Title: Acyl-CoA thioesterase II (PA2871), Pseudomonas aeruginosa

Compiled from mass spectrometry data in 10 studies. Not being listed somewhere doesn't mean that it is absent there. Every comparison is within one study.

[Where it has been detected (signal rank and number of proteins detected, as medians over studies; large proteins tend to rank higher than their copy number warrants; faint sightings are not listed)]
- cultured cells (Pseudomonas aeruginosa with Pseudomonas phage WCHPA-P1) [no. 650 of 3400 (1 study)]
- cultured cells (Pseudomonas aeruginosa with Pseudomonas phage phiKZ) [no. 960 of 3000 (2 studies, 710 to 1200)]
- cultured cells [no. 1100 of 3100 (8 studies, middle half 980 to 1500)]

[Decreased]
- carbenicillin (4 h) vs untreated 4 h control — Pseudomonas aeruginosa clinical isolate LESB58 grown in cation-adjusted Mueller-Hinton broth — 1.7x (n=4)